Uncharacterized protein (Tc00.1047053509999.70), Trypanosoma cruzi

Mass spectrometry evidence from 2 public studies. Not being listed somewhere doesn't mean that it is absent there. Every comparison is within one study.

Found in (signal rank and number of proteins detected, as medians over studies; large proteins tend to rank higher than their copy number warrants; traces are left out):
epimastigotes [no. 1100 of 7500 (1 study)]
amastigotes [no. 970 of 4700 (1 study)]
trypomastigotes [no. 1000 of 3400 (1 study)]
cultured cells [no. 1100 of 3200 (1 study)]
cultured cells (Trypanosoma cruzi with Rattus norvegicus) [no. 1500 of 3100 (1 study)]

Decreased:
Trypanosoma cruzi Sylvio X10 metacyclic trypomastigotes purified from culture vs Trypanosoma cruzi Sylvio X10 epimastigotes from axenic culture | metacyclic trypomastigotes vs epimastigotes | 1.6x (n=4)
Trypanosoma cruzi Sylvio X10 amastigotes purified from infected H9-C2 cardiomyocyte cultures vs Trypanosoma cruzi Sylvio X10 epimastigotes from axenic culture | amastigotes vs epimastigotes | 1.6x (n=4)
Trypanosoma cruzi Sylvio X10 cell culture-derived trypomastigotes from infected H9-C2 cardiomyocyte cultures vs Trypanosoma cruzi Sylvio X10 epimastigotes from axenic culture | cell-derived trypomastigotes vs epimastigotes | 1.7x (n=4)